# Mycolicibacterium smegmatis Spore protein (MSMEG_5611)

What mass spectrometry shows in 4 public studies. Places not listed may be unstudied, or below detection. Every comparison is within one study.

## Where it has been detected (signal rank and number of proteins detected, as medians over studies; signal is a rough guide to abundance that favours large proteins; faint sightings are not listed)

cultured cells [no. 650 of 3600 (3 studies, 98 to 830)]

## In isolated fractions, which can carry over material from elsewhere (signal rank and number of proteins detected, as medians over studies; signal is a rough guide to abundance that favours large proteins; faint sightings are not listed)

cultured cells, ribosomes [no. 220 of 3100 (1 study)]

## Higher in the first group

Mycolicibacterium smegmatis MC2 155 cultures grown in 7H9 medium | heat shock 45 °C for 3 h vs 37 °C, wild type | 920× (n=3)

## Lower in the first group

Mycolicibacterium smegmatis wild-type cells grown to mid-log phase in 7H9 medium | riboflavin supplementation vs none | 3.1× (n=3)
ribosomes purified by sucrose cushion from Mycolicibacterium smegmatis mc2155 cultured in Sauton's medium without zinc supplementation | ΔaltRP deletion vs ΔaltRP complemented with the altRP operon, zinc-limited | 6.8× (n=5)